# MAP2K1 MAP2K1 protein, Bos taurus

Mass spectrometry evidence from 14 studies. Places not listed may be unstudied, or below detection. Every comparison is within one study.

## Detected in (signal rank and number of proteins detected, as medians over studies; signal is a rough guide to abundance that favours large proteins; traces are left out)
• testis [#130 of 4400 (1 study)]
• skeletal muscle [#97 of 940 (1 study)]
• cerebral cortex [#180 of 1200 (1 study)]
• rumen epithelium [#500 of 3000 (1 study)]
• MDBK cells [#520 of 3100 (1 study)]
• MDBK cells (Bos taurus with Caprine alphaherpesvirus 1) [#530 of 3100 (1 study)]
• vitreous humor [#410 of 1200 (1 study)]
• anterior pituitary [#750 of 3800 (1 study)]
• myoblasts [#920 of 4800 (1 study)]
• kidney [#1100 of 5200 (1 study)]
• granulosa cells [#1100 of 4100 (1 study)]
• corpus luteum [#740 of 1700 (1 study)]
• submandibular gland [#1100 of 3100 (1 study)]
• endometrial epithelial cells [#1000 of 1700 (1 study)]

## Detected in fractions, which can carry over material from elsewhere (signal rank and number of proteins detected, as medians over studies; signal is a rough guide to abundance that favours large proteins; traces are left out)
• uterine fluid, extracellular vesicles [#100 of 2100 (1 study)]
• vitreous humor, extracellular vesicles [#170 of 970 (1 study)]